== Translin (TSN) in Oryctolagus cuniculus ==

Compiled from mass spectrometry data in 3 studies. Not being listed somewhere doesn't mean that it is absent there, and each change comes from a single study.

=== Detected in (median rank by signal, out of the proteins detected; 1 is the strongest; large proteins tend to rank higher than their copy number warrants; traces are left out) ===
• seminal plasma — rank 150 of 460 (1 study)
• heart left ventricle — rank 2200 of 4300 (1 study)

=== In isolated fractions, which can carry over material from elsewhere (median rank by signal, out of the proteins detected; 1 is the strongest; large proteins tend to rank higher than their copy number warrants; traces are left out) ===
• brain, extracellular vesicles — rank 460 of 1600 (1 study)